Proteome of human Calu-3 airway epithelial cells infected with mouse-adapted SARS-CoV-2 (1 to 403 of 4033)

Calu-3 is a human lung adenocarcinoma cell line with airway epithelial features that supports SARS-CoV-2 replication. These cells were infected at low multiplicity with a mouse-adapted SARS-CoV-2 strain (MA30) that carries the normal nucleocapsid gene. The ORF9b internal protein of this virus is encoded in an alternative reading frame within that gene and has been linked to evasion of innate immune signalling. Whole-cell lysates were analysed to obtain both host and viral proteins.

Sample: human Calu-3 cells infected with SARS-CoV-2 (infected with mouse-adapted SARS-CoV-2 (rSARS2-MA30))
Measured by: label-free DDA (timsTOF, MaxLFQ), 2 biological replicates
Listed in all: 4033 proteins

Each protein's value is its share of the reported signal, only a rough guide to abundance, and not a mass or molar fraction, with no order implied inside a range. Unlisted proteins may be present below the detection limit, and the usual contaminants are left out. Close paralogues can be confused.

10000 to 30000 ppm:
gene	accession
ACTB	P60709
GAPDH	P04406
H2AC21	Q8IUE6
H2AZ1	P0C0S5
KRT19	P08727
PKM	P14618

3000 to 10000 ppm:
symbol	protein id
ACTN4	O43707
AGR2	O95994
ALDOA	P04075
ANXA2	P07355
CFL1	P23528
EEF1A1	P68104
ENO1	P06733
GPI	P06744
H2BC12	O60814
H3C15	Q71DI3
H4C1	P62805
HSP90AA1	P07900
KRT18	P05783
KRT7	P08729
KRT8	P05787
LDHA	P00338
LDHB	P07195
MIF	P14174
PFN1	P07737
PGK1	P00558
PPIA	P62937
RPS27A	P62979
S100A10	P60903
TPI1	P60174
TUBA1C	Q9BQE3
TUBB	P07437

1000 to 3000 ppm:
gene name	accession	organism
AHNAK	Q09666	Homo sapiens
ALDH1A3	P47895	Homo sapiens
ALDOC	P09972	Homo sapiens
ANXA1	P04083	Homo sapiens
ANXA4	P09525	Homo sapiens
ANXA5	P08758	Homo sapiens
ARF1	P84077	Homo sapiens
ATP5F1A	P25705	Homo sapiens
ATP5F1B	P06576	Homo sapiens
ATP5PD	O75947	Homo sapiens
CALR	P27797	Homo sapiens
CANX	P27824	Homo sapiens
CLIC1	O00299	Homo sapiens
CLTC	Q00610	Homo sapiens
CMPK1	P30085	Homo sapiens
CSTB	P04080	Homo sapiens
CTSD	P07339	Homo sapiens
DDT	P30046	Homo sapiens
DHCR7	Q9UBM7	Homo sapiens
EBP	Q15125	Homo sapiens
EEF1A2	Q05639	Homo sapiens
EEF1G	P26641	Homo sapiens
EEF2	P13639	Homo sapiens
EIF4A1	P60842	Homo sapiens
EZR	P15311	Homo sapiens
FASN	P49327	Homo sapiens
FLNA	P21333	Homo sapiens
GRB7	Q14451	Homo sapiens
GSTP1	P09211	Homo sapiens
H2BC20P	Q6DN03	Homo sapiens
H3-3A	P84243	Homo sapiens
HNRNPA1	P09651	Homo sapiens
HNRNPA2B1	P22626	Homo sapiens
HNRNPK	P61978	Homo sapiens
HNRNPL	P14866	Homo sapiens
HNRNPU	Q00839	Homo sapiens
HSP90AB1	P08238	Homo sapiens
HSP90B1	P14625	Homo sapiens
HSPA1A	P0DMV8	Homo sapiens
HSPA5	P11021	Homo sapiens
HSPA8	P11142	Homo sapiens
HSPD1	P10809	Homo sapiens
HSPE1	P61604	Homo sapiens
KPNB1	Q14974	Homo sapiens
LGALS3	P17931	Homo sapiens
LMNA	P02545	Homo sapiens
MDH1	P40925	Homo sapiens
MDH2	P40926	Homo sapiens
MGST1	P10620	Homo sapiens
MSN	P26038	Homo sapiens
MTAP	Q13126	Homo sapiens
MYADM	Q96S97	Homo sapiens
MYH9	P35579	Homo sapiens
MYL6	P60660	Homo sapiens
N	P0DTC9	Severe acute respiratory syndrome coronavirus 2
NME1	P15531	Homo sapiens
NME2	P22392	Homo sapiens
NPM1	P06748	Homo sapiens
P4HB	P07237	Homo sapiens
PCBP1	Q15365	Homo sapiens
PDIA3	P30101	Homo sapiens
PDIA6	Q15084	Homo sapiens
PGAM1	P18669	Homo sapiens
PLEC	Q15149	Homo sapiens
PPIB	P23284	Homo sapiens
PRDX1	Q06830	Homo sapiens
PRDX2	P32119	Homo sapiens
PRDX6	P30041	Homo sapiens
PTBP1	P26599	Homo sapiens
PYGB	P11216	Homo sapiens
RAB1A	P62820	Homo sapiens
RACK1	P63244	Homo sapiens
RAN	P62826	Homo sapiens
RPL11	P62913	Homo sapiens
RPL18	Q07020	Homo sapiens
RPL19	P84098	Homo sapiens
RPL21	P46778	Homo sapiens
RPL23	P62829	Homo sapiens
RPL31	P62899	Homo sapiens
RPL37A	P61513	Homo sapiens
RPL4	P36578	Homo sapiens
RPL6	Q02878	Homo sapiens
RPL7	P18124	Homo sapiens
RPL7A	P62424	Homo sapiens
RPL9	P32969	Homo sapiens
RPLP0	P05388	Homo sapiens
RPS10	P46783	Homo sapiens
RPS13	P62277	Homo sapiens
RPS15A	P62244	Homo sapiens
RPS16	P62249	Homo sapiens
RPS18	P62269	Homo sapiens
RPS24	P62847	Homo sapiens
RPS4X	P62701	Homo sapiens
RPSA	P08865	Homo sapiens
RTN4	Q9NQC3	Homo sapiens
S100A11	P31949	Homo sapiens
SLC25A5	P05141	Homo sapiens
SNRPE	P62304	Homo sapiens
SOD1	P00441	Homo sapiens
SPTBN1	Q01082	Homo sapiens
TAGLN2	P37802	Homo sapiens
TGM2	P21980	Homo sapiens
TKT	P29401	Homo sapiens
TMCO1	Q9UM00	Homo sapiens
TUBA4A	P68366	Homo sapiens
TUBB2A	Q13885	Homo sapiens
TUBB4A	P04350	Homo sapiens
TXN	P10599	Homo sapiens
UBA1	P22314	Homo sapiens
VCP	P55072	Homo sapiens
VDAC1	P21796	Homo sapiens
VDAC3	Q9Y277	Homo sapiens
XRCC5	P13010	Homo sapiens
YWHAE	P62258	Homo sapiens
YWHAZ	P63104	Homo sapiens

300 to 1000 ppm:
gene name	protein id
ACAT2	Q9BWD1
ACLY	P53396
ACSL3	O95573
ACTG1	P63261
ACTN1	P12814
ADK	P55263
AHCY	P23526
AK2	P54819
ANP32A	P39687
ANP32B	Q92688
ANXA3	P12429
AP2B1	P63010
APRT	P07741
ARF6	P62330
ARPC4	P59998
ATIC	P31939
ATP1A1	P05023
ATP1B1	P05026
ATP5F1C	P36542
ATP5MF	P56134
ATP5PO	P48047
BCAP31	P51572
BLVRB	P30043
BTF3	P20290
CACYBP	Q9HB71
CAND1	Q86VP6
CAP1	Q01518
CAPN1	P07384
CAPN2	P17655
CAPNS1	P04632
CAPZA1	P52907
CBR1	P16152
CBX3	Q13185
CCT2	P78371
CCT3	P49368
CCT4	P50991
CCT5	P48643
CCT6A	P40227
CCT7	Q99832
CCT8	P50990
CD44	P16070
CDC42	P60953
CNDP2	Q96KP4
COPB1	P53618
CORO1C	Q9ULV4
CPNE1	Q99829
CRYZ	Q08257
CS	O75390
CSE1L	P55060
CTSC	P53634
CYB5R3	P00387
CYCS	P99999
DDOST	P39656
DDX39B	Q13838
DHCR24	Q15392
DHX15	O43143
DHX9	Q08211
DPYSL2	Q16555
ECH1	Q13011
EEF1B2	P24534
EEF1D	P29692
EIF4A3	P38919
EIF4H	Q15056
EIF5A	P63241
ERBB2	P04626
ERO1A	Q96HE7
ERP29	P30040
ESD	P10768
ETFA	P13804
ETHE1	O95571
FAU	P62861
FBL	P22087
FDFT1	P37268
FDPS	P14324
FKBP4	Q02790
G3BP1	Q13283
G6PD	P11413
GANAB	Q14697
GARS1	P41250
GDI2	P50395
GFPT1	Q06210
GMPS	P49915
GOT2	P00505
GSN	P06396
GSPT2	Q8IYD1
GSR	P00390
GSTO1	P78417
H1-0	P07305
H1-2	P16403
H1-5	P16401
H2AC20	Q16777
H3C1	P68431
HACD3	Q9P035
HADHA	P40939
HMGA1	P17096
HMGB1	P09429
HNRNPA0	Q13151
HNRNPAB	Q99729
HNRNPC	P07910
HNRNPD	Q14103
HNRNPF	P52597
HNRNPH1	P31943
HNRNPM	P52272
HPRT1	P00492
HSD17B10	Q99714
HSD17B12	Q53GQ0
HSPA4	P34932
HSPA9	P38646
HSPB1	P04792
IDH1	O75874
IDH2	P48735
IDI1	Q13907
ILF2	Q12905
IQGAP1	P46940
ITGA3	P26006
ITGB1	P05556
JUP	P14923
LAD1	O00515
LAMP2	P13473
LASP1	Q14847
LGALS4	P56470
LMAN2	Q12907
LRRC59	Q96AG4
LTA4H	P09960
MACROH2A1	O75367
MATR3	P43243
MGST3	O14880
MYL12B	O14950
NARS1	O43776
NCEH1	Q6PIU2
NCL	P19338
NEDD8	Q15843
NONO	Q15233
NPEPPS	P55786
NQO1	P15559
NUTF2	P61970
PABPC1	P11940
PCBP2	Q15366
PDIA4	P13667
PDXK	O00764
PEBP1	P30086
PFKP	Q01813
PGD	P52209
PHB1	P35232
PHB2	Q99623
PLS1	Q14651
PNP	P00491
PPA1	Q15181
PPP1CA	P62136
PPP2R1A	P30153
PRDX3	P30048
PRDX4	Q13162
PRDX5	P30044
PSMA1	P25786
PSMB1	P20618
PSMB2	P49721
PSMB3	P49720
PSMB4	P28070
PSMD1	Q99460
PSMD2	Q13200
PSME2	Q9UL46
PTGES3	Q15185
PUF60	Q9UHX1
RAB10	P61026
RAB11A	P62491
RAB5C	P51148
RAB7A	P51149
RAC1	P63000
RHOA	P61586
RPL10	P27635
RPL10A	P62906
RPL12	P30050
RPL13	P26373
RPL14	P50914
RPL15	P61313
RPL17	P18621
RPL18A	Q02543
RPL24	P83731
RPL26	P61254
RPL27	P61353
RPL27A	P46776
RPL28	P46779
RPL3	P39023
RPL30	P62888
RPL32	P62910
RPL35	P42766
RPL38	P63173
RPL39	P62891
RPL5	P46777
RPL8	P62917
RPLP1	P05386
RPN1	P04843
RPN2	P04844
RPS11	P62280
RPS12	P25398
RPS15	P62841
RPS17	P08708
RPS19	P39019
RPS2	P15880
RPS20	P60866
RPS23	P62266
RPS25	P62851
RPS26	P62854
RPS27L	Q71UM5
RPS29	P62273
RPS3	P23396
RPS3A	P61247
RPS5	P46782
RPS6	P62753
RPS7	P62081
RPS8	P62241
RPS9	P46781
RRBP1	Q9P2E9
RUVBL1	Q9Y265
RUVBL2	Q9Y230
SCD	O00767
SEPTIN2	Q15019
SEPTIN7	Q16181
SERBP1	Q8NC51
SERPINA3	P01011
SET	Q01105
SF3B3	Q15393
SHMT2	P34897
SLC12A2	P55011
SLC25A3	Q00325
SLC3A2	P08195
SND1	Q7KZF4
SNRPB	P14678
SNRPD3	P62318
SPTAN1	Q13813
SQOR	Q9Y6N5
SRP14	P37108
SRSF3	P84103
STARD3	Q14849
STIP1	P31948
TALDO1	P37837
TCP1	P17987
TFRC	P02786
TMED2	Q15363
TPT1	P13693
TRA2B	P62995
TRIM28	Q13263
TSN	Q15631
TUFM	P49411
U2AF2	P26368
UBE2L3	P68036
UBE2N	P61088
UQCRC2	P22695
VAPA	Q9P0L0
VCL	P18206
VDAC2	P45880
XPO1	O14980
XRCC6	P12956
YWHAB	P31946
YWHAQ	P27348
ZNHIT2	Q9UHR6

The most abundant proteins are typical of a cultured epithelial line: cytoplasmic actin and tubulins, glycolytic enzymes such as pyruvate kinase, GAPDH, enolase and aldolase, core histones, and the simple-epithelium keratins 7, 8, 18 and 19. Anterior gradient protein 2, a protein of mucus-secreting cells, ranks high, in keeping with the secretory character of Calu-3. The interferon-induced viral RNA sensor MDA5 (IFIH1) is detected, though at low abundance. Values are each protein's share of the total protein intensity, not absolute amounts.